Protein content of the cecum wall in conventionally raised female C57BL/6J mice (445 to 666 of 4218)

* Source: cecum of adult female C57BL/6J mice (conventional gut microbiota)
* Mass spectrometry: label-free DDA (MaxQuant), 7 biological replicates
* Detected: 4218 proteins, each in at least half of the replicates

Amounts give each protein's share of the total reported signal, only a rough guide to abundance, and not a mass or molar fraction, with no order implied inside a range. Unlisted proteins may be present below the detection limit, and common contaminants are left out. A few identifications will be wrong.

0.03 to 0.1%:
* Acaa1a, 3-ketoacyl-CoA thiolase A, peroxisomal
* Acadm, Medium-chain specific acyl-CoA dehydrogenase, mitochondrial
* Adh1, Alcohol dehydrogenase 1
* Ahsg, Alpha-2-HS-glycoprotein
* Akr1b8, Aldose reductase-related protein 2
* Anp32a, Acidic leucine-rich nuclear phosphoprotein 32 family member A
* Anpep, Aminopeptidase N
* Ap2b1, AP-2 complex subunit beta
* Arpc2, Actin-related protein 2/3 complex subunit 2
* Arpc4, Actin-related protein 2/3 complex subunit 4
* Atp2a2, Sarcoplasmic/endoplasmic reticulum calcium ATPase 2
* Atp5me, ATP synthase F(0) complex subunit e, mitochondrial
* Atp5pf, ATP synthase peripheral stalk subunit F6, mitochondrial
* C3, Complement C3
* Cat, Catalase
* Cbr3, Carbonyl reductase [NADPH] 3
* Cdc42, Cell division control protein 42 homolog
* Cdh1, Cadherin-1
* Col1a2, Collagen alpha-2(I) chain
* Copb1, Coatomer subunit beta
* Copg1, Coatomer subunit gamma-1
* Cth, Cystathionine gamma-lyase
* Ctsb, Cathepsin B
* Cttn, Src substrate cortactin
* Cyb5b, Cytochrome b5 type B
* Cyb5r3, NADH-cytochrome b5 reductase 3
* Dhx9, ATP-dependent RNA helicase A
* Dpysl3, Dihydropyrimidinase-related protein 3
* Eef1b, Elongation factor 1-beta
* Eef1d, Elongation factor 1-delta
* Eppk1, Epiplakin
* Fermt2, Fermitin family homolog 2
* Ftl1, Ferritin light chain 1
* G6pdx, Glucose-6-phosphate 1-dehydrogenase X
* Glo1, Lactoylglutathione lyase
* Gsr, Glutathione reductase, mitochondrial
* Gstm2, Glutathione S-transferase Mu 2
* Gstm3, Glutathione S-transferase Mu 3
* H1-1, Histone H1.1
* H1-3, Histone H1.3
* Hnrnpab, Heterogeneous nuclear ribonucleoprotein A/B
* Hnrnpc, Heterogeneous nuclear ribonucleoproteins C1/C2
* Hnrnph1, Heterogeneous nuclear ribonucleoprotein H
* Hpx, Hemopexin
* Igkc, Immunoglobulin kappa constant
* Ilk, Scaffold protein ILK
* Kif5b, Kinesin-1 heavy chain
* Lama5, Laminin subunit alpha-5
* Map4, Microtubule-associated protein 4
* Mgst3, Glutathione S-transferase 3, mitochondrial
* Myo1d, Unconventional myosin-Id
* Ndufv1, NADH dehydrogenase [ubiquinone] flavoprotein 1, mitochondrial
* Nqo1, NAD(P)H dehydrogenase [quinone] 1
* Nucb1, Nucleobindin-1
* Ociad2, OCIA domain-containing protein 2
* Pdha1, Pyruvate dehydrogenase E1 component subunit alpha, somatic form, mitochondrial
* Pgm2, Phosphopentomutase
* Pnp, Purine nucleoside phosphorylase
* Prdx4, Peroxiredoxin-4
* Psma7, Proteasome subunit alpha type-7
* Psme2, Proteasome activator complex subunit 2
* Rac1/Rac3, Ras-related C3 botulinum toxin substrate 1
* Rhoa, Transforming protein RhoA
* Rpl10a, Large ribosomal subunit protein uL1
* Rpl11, Large ribosomal subunit protein uL5
* Rpl13a, Large ribosomal subunit protein uL13
* Rpl18a, Large ribosomal subunit protein eL20
* Rpl23, Large ribosomal subunit protein uL14
* Rpl23a, Large ribosomal subunit protein uL23
* Rpl30, Large ribosomal subunit protein eL30
* Rpl31, Large ribosomal subunit protein eL31
* Rps12, Small ribosomal subunit protein eS12
* Rps13, Small ribosomal subunit protein uS15
* Rps17, Small ribosomal subunit protein eS17
* Scin, Scinderin
* Sec31a, Protein transport protein Sec31A
* Sod2, Superoxide dismutase [Mn], mitochondrial
* Sorbs1, Sorbin and SH3 domain-containing protein 1
* Sorbs2, Sorbin and SH3 domain-containing protein 2
* Sult1b1, Sulfotransferase 1B1
* Tes, Testin
* Tgfb1i1, Transforming growth factor beta-1-induced transcript 1 protein
* Tppp3, Tubulin polymerization-promoting protein family member 3
* Tubb2b, Tubulin beta-2B chain
* Txnrd1, Thioredoxin reductase 1, cytoplasmic
* Uggt1, UDP-glucose:glycoprotein glucosyltransferase 1
* Uqcrb, Cytochrome b-c1 complex subunit 7
* Uqcrh, Cytochrome b-c1 complex subunit 6, mitochondrial
* Uqcrq, Cytochrome b-c1 complex subunit 8

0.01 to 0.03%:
* Abcd3, ATP-binding cassette sub-family D member 3
* Add1, Alpha-adducin
* Aifm1, Apoptosis-inducing factor 1, mitochondrial
* Ak3, GTP:AMP phosphotransferase AK3, mitochondrial
* Aldh9a1, 4-trimethylaminobutyraldehyde dehydrogenase
* Ap2a2, AP-2 complex subunit alpha-2
* Apoa1, Apolipoprotein A-I
* Arcn1, Coatomer subunit delta
* Arpc3, Actin-related protein 2/3 complex subunit 3
* Atp2b4, Plasma membrane calcium-transporting ATPase 4
* Atp5f1d, ATP synthase F(1) complex subunit delta, mitochondrial
* Atp5if1, ATPase inhibitor, mitochondrial
* Atp5mg, ATP synthase F(0) complex subunit g, mitochondrial
* Bpnt1, 3'(2'),5'-bisphosphate nucleotidase 1
* Cand1, Cullin-associated NEDD8-dissociated protein 1
* Capn1, Calpain-1 catalytic subunit
* Cast, Calpastatin
* Ceacam1, Cell adhesion molecule CEACAM1
* Cela3b, Chymotrypsin-like elastase family member 3B
* Col6a4, Collagen alpha-4(VI) chain
* Copb2, Coatomer subunit beta'
* Coro1a, Coronin-1A
* Cotl1, Coactosin-like protein
* Cpt2, Carnitine O-palmitoyltransferase 2, mitochondrial
* Cryl1, Lambda-crystallin homolog
* Cstb, Cystatin-B
* Ctsd, Cathepsin D
* Cyb5a, Cytochrome b5
* Ddost, Dolichyl-diphosphooligosaccharide--protein glycosyltransferase 48 kDa subunit
* Ddx1, ATP-dependent RNA helicase DDX1
* Dlat, Dihydrolipoyllysine-residue acetyltransferase component of pyruvate dehydrogenase complex, mitochondrial
* Dlst, Dihydrolipoyllysine-residue succinyltransferase component of 2-oxoglutarate dehydrogenase complex, mitochondrial
* Eci1, Enoyl-CoA delta isomerase 1, mitochondrial
* Eif2s3x/Eif2s3y, Eukaryotic translation initiation factor 2 subunit 3, X-linked
* Eif3a, Eukaryotic translation initiation factor 3 subunit A
* Eif4h, Eukaryotic translation initiation factor 4H
* Entpd5, Ectonucleoside triphosphate diphosphohydrolase 5
* Esyt1, Extended synaptotagmin-1
* Etfdh, Electron transfer flavoprotein-ubiquinone oxidoreductase, mitochondrial
* FAM120A, Constitutive coactivator of PPAR-gamma-like protein 1
* Fgg, Fibrinogen gamma chain
* Fkbp1a, Peptidyl-prolyl cis-trans isomerase FKBP1A
* Gars1, Glycine--tRNA ligase
* Gatd3, Glutamine amidotransferase-like class 1 domain-containing protein 3, mitochondrial
* Gc, Vitamin D-binding protein
* Gnb1, Guanine nucleotide-binding protein G(I)/G(S)/G(T) subunit beta-1
* Golm1, Golgi membrane protein 1
* Gpd1, Glycerol-3-phosphate dehydrogenase [NAD(+)], cytoplasmic
* Gpd2, Glycerol-3-phosphate dehydrogenase, mitochondrial
* Gpx1, Glutathione peroxidase 1
* Gss, Glutathione synthetase
* H2az2/H2az1, Histone H2A.V
* Hdgf, Hepatoma-derived growth factor
* Hnrnpa0, Heterogeneous nuclear ribonucleoprotein A0
* Hnrnpul2, Heterogeneous nuclear ribonucleoprotein U-like protein 2
* Hsd11b2, 11-beta-hydroxysteroid dehydrogenase type 2
* Hsd17b2, Estradiol 17-beta-dehydrogenase 2
* Hsd17b4, Peroxisomal multifunctional enzyme type 2
* Hyou1, Hypoxia up-regulated protein 1
* Idh3g, Isocitrate dehydrogenase [NAD] subunit gamma 1, mitochondrial
* Khsrp, Far upstream element-binding protein 2
* Klk1, Kallikrein-1
* Lama4, Laminin subunit alpha-4
* Lap3, Cytosol aminopeptidase
* Letm1, Mitochondrial proton/calcium exchanger protein
* Lgals2, Galectin-2
* Lrpprc, Leucine-rich PPR motif-containing protein, mitochondrial
* Lrrc59, Leucine-rich repeat-containing protein 59
* Mapk3, Mitogen-activated protein kinase 3
* Mtarc2, Mitochondrial amidoxime reducing component 2
* Mtch2, Mitochondrial carrier homolog 2
* Mtpn, Myotrophin
* Muc13, Mucin-13
* Myo6, Unconventional myosin-VI
* Myo7b, Unconventional myosin-VIIb
* Naca, Nascent polypeptide-associated complex subunit alpha
* Nars1, Asparagine--tRNA ligase, cytoplasmic
* Ndufa10, NADH dehydrogenase [ubiquinone] 1 alpha subcomplex subunit 10, mitochondrial
* Ndufa8, NADH dehydrogenase [ubiquinone] 1 alpha subcomplex subunit 8
* Ndufa9, NADH dehydrogenase [ubiquinone] 1 alpha subcomplex subunit 9, mitochondrial
* Niban1, Protein Niban 1
* Nid2, Nidogen-2
* Nono, Non-POU domain-containing octamer-binding protein
* Pc, Pyruvate carboxylase, mitochondrial
* Pgls, 6-phosphogluconolactonase
* Pigr, Polymeric immunoglobulin receptor
* Por, NADPH--cytochrome P450 reductase
* Ppp1r1b, Protein phosphatase 1 regulatory subunit 1B
* Psma1, Proteasome subunit alpha type-1
* Psma5, Proteasome subunit alpha type-5
* Psmd2, 26S proteasome non-ATPase regulatory subunit 2
* Ptges3, Prostaglandin E synthase 3
* Ptms, Parathymosin
* Pycard, Apoptosis-associated speck-like protein containing a CARD
* Rab1a, Ras-related protein Rab-1A
* Rars1, Arginine--tRNA ligase, cytoplasmic
* Rnpep, Aminopeptidase B
* Rpl19, Large ribosomal subunit protein eL19
* Rpl21, Large ribosomal subunit protein eL21
* Rpl24, Large ribosomal subunit protein eL24
* Rpl27a, Large ribosomal subunit protein uL15
* Rpl29, Large ribosomal subunit protein eL29
* Rpl32, Large ribosomal subunit protein eL32
* Rpl34, Large ribosomal subunit protein eL34
* Rpl35a, Large ribosomal subunit protein eL33
* Rpl9, Large ribosomal subunit protein uL6
* Rpn2, Dolichyl-diphosphooligosaccharide--protein glycosyltransferase subunit 2
* Rps20, Small ribosomal subunit protein uS10
* Rps23, Small ribosomal subunit protein uS12
* Rps26, Small ribosomal subunit protein eS26
* Rps5, Small ribosomal subunit protein uS7
* Rps6, Small ribosomal subunit protein eS6
* Rps6ka1, Ribosomal protein S6 kinase alpha-1
* Rsu1, Ras suppressor protein 1
* Serpina3k, Serine protease inhibitor A3K
* Set, Protein SET
* Slc25a24, Mitochondrial adenyl nucleotide antiporter SLC25A24
* Slc25a4, ADP/ATP translocase 1
* Sord, Sorbitol dehydrogenase
* Spr, Sepiapterin reductase
* Sucla2, Succinate--CoA ligase [ADP-forming] subunit beta, mitochondrial
* Tardbp, TAR DNA-binding protein 43
* Tm9sf2, Transmembrane 9 superfamily member 2
* Tpd52, Tumor protein D52
* Tpt1, Translationally-controlled tumor protein
* Trim28, Transcription intermediary factor 1-beta
* Tspan8, Tetraspanin-8
* Ttr, Transthyretin
* Ube2l3, Ubiquitin-conjugating enzyme E2 L3
* Ube2n, Ubiquitin-conjugating enzyme E2 N
* Vat1, Synaptic vesicle membrane protein VAT-1 homolog
* Vwa5a, von Willebrand factor A domain-containing protein 5A
* Wars1, Tryptophan--tRNA ligase, cytoplasmic